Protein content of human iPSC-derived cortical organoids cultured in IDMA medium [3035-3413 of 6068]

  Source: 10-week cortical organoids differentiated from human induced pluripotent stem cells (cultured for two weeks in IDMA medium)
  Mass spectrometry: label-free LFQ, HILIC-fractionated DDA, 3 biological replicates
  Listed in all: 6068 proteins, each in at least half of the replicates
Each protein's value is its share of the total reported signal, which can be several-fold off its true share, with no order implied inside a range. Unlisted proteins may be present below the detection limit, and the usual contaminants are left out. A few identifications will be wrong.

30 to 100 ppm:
gene,description
A0A1W2PRB8,Cofactor required for Sp1 transcriptional activation subunit 6
ABCF3,ATP-binding cassette sub-family F member 3
ABLIM2,Actin-binding LIM protein 2
ADARB1,Double-stranded RNA-specific editase 1
ADO,2-aminoethanethiol dioxygenase
AHNAK2,Protein AHNAK2
AMN1,Protein AMN1 homolog
ANKRD28,Serine/threonine-protein phosphatase 6 regulatory ankyrin repeat subunit A
ARHGAP32,Rho GTPase-activating protein 32
ARMCX3,Armadillo repeat-containing X-linked protein 3
ARPIN,Arpin
ASPH,Aspartyl/asparaginyl beta-hydroxylase
ASPSCR1,Tether containing UBX domain for GLUT4
ASS1,Argininosuccinate synthase
ATG5,Autophagy protein 5
ATL3,Atlastin-3
BCAT1,"Branched-chain-amino-acid aminotransferase, cytosolic"
BLTP1,Bridge-like lipid transfer protein family member 1
BNIP3L,BCL2/adenovirus E1B 19 kDa protein-interacting protein 3-like
BOP1,Ribosome biogenesis protein BOP1
BRI3BP,BRI3-binding protein
BRIX1,Ribosome biogenesis protein BRX1 homolog
BTBD8,BTB/POZ domain-containing protein 8
C2orf69,Mitochondrial protein C2orf69
CACNG8,Voltage-dependent calcium channel gamma-8 subunit
CCDC136,Coiled-coil domain-containing protein 136
CCDC51,Mitochondrial potassium channel
CCS,Copper chaperone for superoxide dismutase
CD276,CD276 antigen
CD99L2,CD99 antigen-like protein 2
CDH11,Cadherin-11
CELF5,CUGBP Elav-like family member 5
CERT1,Ceramide transfer protein
CHCHD2/CHCHD2P9,Coiled-coil-helix-coiled-coil-helix domain-containing protein 2
CIAO1,Probable cytosolic iron-sulfur protein assembly protein CIAO1
CIAO2B,Cytosolic iron-sulfur assembly component 2B
CLPTM1L,Lipid scramblase CLPTM1L
CLPX,"ATP-dependent clpX-like chaperone, mitochondrial"
CLSTN3,Calsyntenin-3
COASY,Bifunctional coenzyme A synthase
COG3,Conserved oligomeric Golgi complex subunit 3
CPNE8,Copine-8
CSNK1A1/CSNK1A1L,Casein kinase I isoform alpha
CSRP1,Cysteine and glycine-rich protein 1
CSTF2,Cleavage stimulation factor subunit 2
DCPS,m7GpppX diphosphatase
DDX50,ATP-dependent RNA helicase DDX50
DGKZ,Diacylglycerol kinase zeta
DICER1,Endoribonuclease Dicer
DMAC2L,"ATP synthase subunit s, mitochondrial"
DMXL1,DmX-like protein 1
DPP10,Inactive dipeptidyl peptidase 10
DPY19L1,Protein C-mannosyl-transferase DPY19L1
DSC2,Desmocollin-2
EIF2B2,Translation initiation factor eIF2B subunit beta
ELMOD2,ELMO domain-containing protein 2
EPB41,Protein 4.1
EPB41L5,Band 4.1-like protein 5
ERC2,ERC protein 2
ESYT1,Extended synaptotagmin-1
FAM117B,Protein FAM117B
FAM120C,Constitutive coactivator of PPAR-gamma-like protein 2
FASTKD5,"FAST kinase domain-containing protein 5, mitochondrial"
FAT4,Protocadherin Fat 4
FBXW11,F-box/WD repeat-containing protein 11
FGFBP3,Fibroblast growth factor-binding protein 3
FOXG1,Forkhead box protein G1
GAB2,GRB2-associated-binding protein 2
GABARAPL1,Gamma-aminobutyric acid receptor-associated protein-like 1
GAK,Cyclin-G-associated kinase
GALNT16,Polypeptide N-acetylgalactosaminyltransferase 16
GM2A,Ganglioside GM2 activator
GMPPB,Mannose-1-phosphate guanylyltransferase catalytic subunit beta
GMPR2,GMP reductase 2
GNB5,Guanine nucleotide-binding protein subunit beta-5
GOLGA5,Golgin subfamily A member 5
GOLM2,Protein GOLM2
GRM3,Metabotropic glutamate receptor 3
GUCY1A2,Guanylate cyclase soluble subunit alpha-2
GYS1,"Glycogen [starch] synthase, muscle"
HDHD5,Haloacid dehalogenase-like hydrolase domain-containing 5
HLA-A,"HLA class I histocompatibility antigen, A alpha chain"
HMG20A,High mobility group protein 20A
ICAM5,Intercellular adhesion molecule 5
INF2,Inverted formin-2
KATNAL1,Katanin p60 ATPase-containing subunit A-like 1
KAZN,Kazrin
KCNAB2,Voltage-gated potassium channel subunit beta-2
KDSR,3-ketodihydrosphingosine reductase
KPNA2,Importin subunit alpha-1
KYAT1,Kynurenine--oxoglutarate transaminase 1
LACTB,"Serine beta-lactamase-like protein LACTB, mitochondrial"
LARP7,La-related protein 7
LDB1,LIM domain-binding protein 1
LEMD3,Inner nuclear membrane protein Man1
LIPG,Endothelial lipase
LMF1,Lipase maturation factor 1
LRWD1,Leucine-rich repeat and WD repeat-containing protein 1
LZTS1,Leucine zipper putative tumor suppressor 1
MANBA,Beta-mannosidase
MAOB,Amine oxidase [flavin-containing] B
MAP4K5,Mitogen-activated protein kinase kinase kinase kinase 5
MARCHF5,E3 ubiquitin-protein ligase MARCHF5
MCM3,DNA replication licensing factor MCM3
MCM5,DNA replication licensing factor MCM5
MEIS2/MEIS1,Homeobox protein Meis2
MEPCE,7SK snRNA methylphosphate capping enzyme
MEST,Mesoderm-specific transcript homolog protein
METTL13,eEF1A lysine and N-terminal methyltransferase
MFAP1,Microfibrillar-associated protein 1
MMAB,Corrinoid adenosyltransferase MMAB
MORF4L1,Mortality factor 4-like protein 1
MRE11,Double-strand break repair protein MRE11
MRPL15,Large ribosomal subunit protein uL15m
MRPL19,Large ribosomal subunit protein bL19m
MRPL39,Large ribosomal subunit protein mL39
MRPL43,Large ribosomal subunit protein mL43
MRPS7,Small ribosomal subunit protein uS7m
MSI2,RNA-binding protein Musashi homolog 2
NAA25,"N-alpha-acetyltransferase 25, NatB auxiliary subunit"
NAPRT,Nicotinate phosphoribosyltransferase
NDUFAF1,"Complex I intermediate-associated protein 30, mitochondrial"
NDUFC1,"NADH dehydrogenase [ubiquinone] 1 subunit C1, mitochondrial"
NDUFS8,"NADH dehydrogenase [ubiquinone] iron-sulfur protein 8, mitochondrial"
NECAB1,N-terminal EF-hand calcium-binding protein 1
NFU1,"NFU1 iron-sulfur cluster scaffold homolog, mitochondrial"
NMD3,60S ribosomal export protein NMD3
NOP9,Nucleolar protein 9
NQO2,Ribosyldihydronicotinamide dehydrogenase [quinone]
NSD3,Histone-lysine N-methyltransferase NSD3
NT5C2,Cytosolic purine 5'-nucleotidase
NT5DC1,5'-nucleotidase domain-containing protein 1
NUDT14,Uridine diphosphate glucose pyrophosphatase NUDT14
OSBPL9,Oxysterol-binding protein-related protein 9
OTUD6B,Deubiquitinase OTUD6B
OXA1L,Mitochondrial inner membrane protein OXA1L
PAG1,Phosphoprotein associated with glycosphingolipid-enriched microdomains 1
PCDHA4,Protocadherin alpha-4
PDE4DIP,Myomegalin
PDP1,"[Pyruvate dehydrogenase [acetyl-transferring]]-phosphatase 1, mitochondrial"
PFKFB2,"6-phosphofructo-2-kinase/fructose-2,6-bisphosphatase 2"
PHAX,Phosphorylated adapter RNA export protein
PHF5A,PHD finger-like domain-containing protein 5A
PHF6,PHD finger protein 6
PHYHIP,Phytanoyl-CoA hydroxylase-interacting protein
PIK3CA,"Phosphatidylinositol 4,5-bisphosphate 3-kinase catalytic subunit alpha isoform"
PIP4P1,"Type 1 phosphatidylinositol 4,5-bisphosphate 4-phosphatase"
PLOD1,"Procollagen-lysine,2-oxoglutarate 5-dioxygenase 1"
PLOD3,Multifunctional procollagen lysine hydroxylase and glycosyltransferase LH3
PLXNA3,Plexin-A3
PNKP,Bifunctional polynucleotide phosphatase/kinase
POLR2C,DNA-directed RNA polymerase II subunit RPB3
POMK,Protein O-mannose kinase
POU3F3,"POU domain, class 3, transcription factor 3"
PPM1B,Protein phosphatase 1B
PPM1F,Protein phosphatase 1F
PPP3CC,Serine/threonine-protein phosphatase 2B catalytic subunit gamma isoform
PPP4R2,Serine/threonine-protein phosphatase 4 regulatory subunit 2
PRXL2B,Prostamide/prostaglandin F synthase
PSD2,PH and SEC7 domain-containing protein 2
PSMD5,26S proteasome non-ATPase regulatory subunit 5
PSPH,Phosphoserine phosphatase
PTGR1,Prostaglandin reductase 1
PTRH2,"Peptidyl-tRNA hydrolase 2, mitochondrial"
PYGL,"Glycogen phosphorylase, liver form"
RAB23,Ras-related protein Rab-23
RABL3,Rab-like protein 3
RAF1,RAF proto-oncogene serine/threonine-protein kinase
RAPGEF1,Rap guanine nucleotide exchange factor 1
RASSF2,Ras association domain-containing protein 2
RB1CC1,RB1-inducible coiled-coil protein 1
RBM22,Pre-mRNA-splicing factor RBM22
REPS1,RalBP1-associated Eps domain-containing protein 1
RETREG2,Reticulophagy regulator 2
RMC1,Regulator of MON1-CCZ1 complex
RPE,Ribulose-phosphate 3-epimerase
RPL36A,Large ribosomal subunit protein eL42
RPS6KA1,Ribosomal protein S6 kinase alpha-1
RTL8C/RTL8B,Retrotransposon Gag-like protein 8C
RUFY2,RUN and FYVE domain-containing protein 2
RUNDC3A,RUN domain-containing protein 3A
SAT2,Thialysine N-epsilon-acetyltransferase
SCN3B,Sodium channel regulatory subunit beta-3
SCRN3,Secernin-3
SDF2,Stromal cell-derived factor 2
SEC24A,Protein transport protein Sec24A
SETD3,Actin-histidine N-methyltransferase
SGTB,Small glutamine-rich tetratricopeptide repeat-containing protein beta
SH2B1,SH2B adapter protein 1
SIN3B,Paired amphipathic helix protein Sin3b
SLC25A25,Mitochondrial adenyl nucleotide antiporter SLC25A25
SLC25A44,Solute carrier family 25 member 44
SLC27A4,Long-chain fatty acid transport protein 4
SLC4A1AP,Kanadaptin
SMARCD3,SWI/SNF-related matrix-associated actin-dependent regulator of chromatin subfamily D member 3
SMG9,Nonsense-mediated mRNA decay factor SMG9
SP3,Transcription factor Sp3
SPECC1L,Cytospin-A
SRSF12,Serine/arginine-rich splicing factor 12
STAG2,Cohesin subunit SA-2
STMN4,Stathmin-4
STX4,Syntaxin-4
SUCLG2,"Succinate--CoA ligase [GDP-forming] subunit beta, mitochondrial"
TBL2,Transducin beta-like protein 2
TCF20,Transcription factor 20
TERF2,Telomeric repeat-binding factor 2
TGFBRAP1,Transforming growth factor-beta receptor-associated protein 1
THOC3,THO complex subunit 3
TIMM29,Mitochondrial import inner membrane translocase subunit Tim29
TIMM8A,Mitochondrial import inner membrane translocase subunit Tim8 A
TMCC1,Transmembrane and coiled-coil domains protein 1
TMEM126A,Transmembrane protein 126A
TMEM192,Transmembrane protein 192
TMX3,Protein disulfide-isomerase TMX3
TOMM40L,Mitochondrial import receptor subunit TOM40B
TP53RK,EKC/KEOPS complex subunit TP53RK
TRAPPC9,Trafficking protein particle complex subunit 9
TRIM9,E3 ubiquitin-protein ligase TRIM9
TSC22D1,TSC22 domain family protein 1
TSPAN14,Tetraspanin-14
TTC19,"Tetratricopeptide repeat protein 19, mitochondrial"
TTC38,Tetratricopeptide repeat protein 38
TTC7B,Tetratricopeptide repeat protein 7B
TTC9B,Tetratricopeptide repeat protein 9B
TTL,Tubulin--tyrosine ligase
UBA5,Ubiquitin-like modifier-activating enzyme 5
UBE2H,Ubiquitin-conjugating enzyme E2 H
UBE4B,Ubiquitin conjugation factor E4 B
UMPS,Uridine 5'-monophosphate synthase
UQCR10,Cytochrome b-c1 complex subunit 9
VIRMA,Protein virilizer homolog
VPS25,Vacuolar protein-sorting-associated protein 25
VPS36,Vacuolar protein-sorting-associated protein 36
WASF3,Actin-binding protein WASF3
WDR41,WD repeat-containing protein 41
WDR6,tRNA (34-2'-O)-methyltransferase regulator WDR6
XXYLT1,Xyloside xylosyltransferase 1
ZMYM2,Zinc finger MYM-type protein 2
ZNF462,Zinc finger protein 462
ZNF598,E3 ubiquitin-protein ligase ZNF598
ZYG11B,Protein zyg-11 homolog B

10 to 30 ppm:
gene name,description
ACOT8,Acyl-coenzyme A thioesterase 8
ACSF2,"Medium-chain acyl-CoA ligase ACSF2, mitochondrial"
ACYP2,Acylphosphatase-2
AIP,AH receptor-interacting protein
ARL1,ADP-ribosylation factor-like protein 1
ARMC8,Armadillo repeat-containing protein 8
ATP5PF,"ATP synthase peripheral stalk subunit F6, mitochondrial"
BABAM1,BRISC and BRCA1-A complex member 1
BAG5,BAG family molecular chaperone regulator 5
BTAF1,TATA-binding protein-associated factor 172
BTF3,Transcription factor BTF3
C2CD4C,C2 calcium-dependent domain-containing protein 4C
CDC73,Parafibromin
CDK1,Cyclin-dependent kinase 1
CELSR3,Cadherin EGF LAG seven-pass G-type receptor 3
CERS1,Ceramide synthase 1
CETN2,Centrin-2
CFAP20,Cilia- and flagella-associated protein 20
CHID1,Chitinase domain-containing protein 1
CHMP1A,Charged multivesicular body protein 1a
CLCN7,H(+)/Cl(-) exchange transporter 7
CLVS2,Clavesin-2
CNN2,Calponin-2
COG4,Conserved oligomeric Golgi complex subunit 4
COG6,Conserved oligomeric Golgi complex subunit 6
COG7,Conserved oligomeric Golgi complex subunit 7
COLGALT1,Procollagen galactosyltransferase 1
COX17,Cytochrome c oxidase copper chaperone
CPEB4,Cytoplasmic polyadenylation element-binding protein 4
CPT1C,Palmitoyl thioesterase CPT1C
CTR9,RNA polymerase-associated protein CTR9 homolog
CTSA,Lysosomal protective protein
CYLD,Ubiquitin carboxyl-terminal hydrolase CYLD
DDR1,Epithelial discoidin domain-containing receptor 1
DDX39A,ATP-dependent RNA helicase DDX39A
DERL1,Derlin-1
DLG5,Disks large homolog 5
DOC2A,Double C2-like domain-containing protein alpha
DPP9,Dipeptidyl peptidase 9
EHMT1,Histone-lysine N-methyltransferase EHMT1
EIF2B5,Translation initiation factor eIF2B subunit epsilon
ETFDH,"Electron transfer flavoprotein-ubiquinone oxidoreductase, mitochondrial"
FAM98A,Protein FAM98A
FIBP,Acidic fibroblast growth factor intracellular-binding protein
GID8,Glucose-induced degradation protein 8 homolog
GPX4,Phospholipid hydroperoxide glutathione peroxidase GPX4
GRID1,"Glutamate receptor ionotropic, delta-1"
GTF3C2,General transcription factor 3C polypeptide 2
HERC2,E3 ubiquitin-protein ligase HERC2
HIKESHI,Protein Hikeshi
HOOK1,Protein Hook homolog 1
HS6ST2,Heparan-sulfate 6-O-sulfotransferase 2
IFT25,Intraflagellar transport protein 25 homolog
ISCU,Iron-sulfur cluster assembly enzyme ISCU
KLHL22,Kelch-like protein 22
LGALS1,Galectin-1
LRP1B,Low-density lipoprotein receptor-related protein 1B
LRRFIP2,Leucine-rich repeat flightless-interacting protein 2
MAGED1,Melanoma-associated antigen D1
MAPK7,Mitogen-activated protein kinase 7
MARK4,MAP/microtubule affinity-regulating kinase 4
MCMBP,Mini-chromosome maintenance complex-binding protein
MICALL1,MICAL-like protein 1
MIOS,GATOR2 complex protein MIOS
MIPEP,Mitochondrial intermediate peptidase
MORC2,ATPase MORC2
MRC2,C-type mannose receptor 2
MRPL16,Large ribosomal subunit protein uL16m
MYBBP1A,Myb-binding protein 1A
NDUFA2,NADH dehydrogenase [ubiquinone] 1 alpha subcomplex subunit 2
NPC1,NPC intracellular cholesterol transporter 1
NSD2,Histone-lysine N-methyltransferase NSD2
NUBP2,Cytosolic Fe-S cluster assembly factor NUBP2
NUDT9,"ADP-ribose pyrophosphatase, mitochondrial"
OCIAD2,OCIA domain-containing protein 2
OSTF1,Osteoclast-stimulating factor 1
PACS2,Phosphofurin acidic cluster sorting protein 2
PFDN4,Prefoldin subunit 4
PJA2,E3 ubiquitin-protein ligase Praja-2
PLCL1,Inactive phospholipase C-like protein 1
PNP,Purine nucleoside phosphorylase
PPCS,Phosphopantothenate--cysteine ligase
PPIL1,Peptidyl-prolyl cis-trans isomerase-like 1
PPP1R1A,Protein phosphatase 1 regulatory subunit 1A
PPP2R5A,Serine/threonine-protein phosphatase 2A 56 kDa regulatory subunit alpha isoform
PPP6C,Serine/threonine-protein phosphatase 6 catalytic subunit
PPP6R1,Serine/threonine-protein phosphatase 6 regulatory subunit 1
PRPSAP1,Phosphoribosyl pyrophosphate synthase-associated protein 1
PTN,Pleiotrophin
PUM2,Pumilio homolog 2
RAB4B,Ras-related protein Rab-4B
RBFOX1,RNA binding protein fox-1 homolog 1
RBM42,RNA-binding protein 42
RBP1,Retinol-binding protein 1
RDH13,Retinol dehydrogenase 13
RNF2,E3 ubiquitin-protein ligase RING2
RPF2,Ribosome production factor 2 homolog
RPL24,Large ribosomal subunit protein eL24
RPL32,Large ribosomal subunit protein eL32
RPP30,Ribonuclease P protein subunit p30
SCAF4,SR-related and CTD-associated factor 4
SH3BGRL2,SH3 domain-binding glutamic acid-rich-like protein 2
SHROOM2,Protein Shroom2
SIRT5,"NAD-dependent protein deacylase sirtuin-5, mitochondrial"
SLC25A46,Mitochondrial outer membrane protein SLC25A46
SLC2A1,"Solute carrier family 2, facilitated glucose transporter member 1"
SLC39A6,Zinc transporter ZIP6
SMAP,Small acidic protein
SMC4,Structural maintenance of chromosomes protein 4
SORL1,Sortilin-related receptor
SOX5,Transcription factor SOX-5
SPON1,Spondin-1
SPRYD4,SPRY domain-containing protein 4
ST3GAL2,"CMP-N-acetylneuraminate-beta-galactosamide-alpha-2,3-sialyltransferase 2"
STAM2,Signal transducing adapter molecule 2
STX5,Syntaxin-5
STX8,Syntaxin-8
SUMO1,Small ubiquitin-related modifier 1
TBCK,TBC domain-containing protein kinase-like protein
TBL3,Transducin beta-like protein 3
TMEM163,Transmembrane protein 163
TMEM68,DGAT1/2-independent enzyme synthesizing storage lipids
TMLHE,"Trimethyllysine dioxygenase, mitochondrial"
TRAPPC1,Trafficking protein particle complex subunit 1
TRAPPC12,Trafficking protein particle complex subunit 12
TRAPPC2L,Trafficking protein particle complex subunit 2-like protein
TRIM24,Transcription intermediary factor 1-alpha
TSR1,Pre-rRNA-processing protein TSR1 homolog
TUBG1/TUBG2,Tubulin gamma-1 chain
UBR5,E3 ubiquitin-protein ligase UBR5
UFSP2,Ufm1-specific protease 2
VAV2,Guanine nucleotide exchange factor VAV2
WAC,WW domain-containing adapter protein with coiled-coil
YARS2,"Tyrosine--tRNA ligase, mitochondrial"
YME1L1,ATP-dependent zinc metalloprotease YME1L1
ZNF148,Zinc finger protein 148
ZNF346,Zinc finger protein 346
ZNF532,Zinc finger protein 532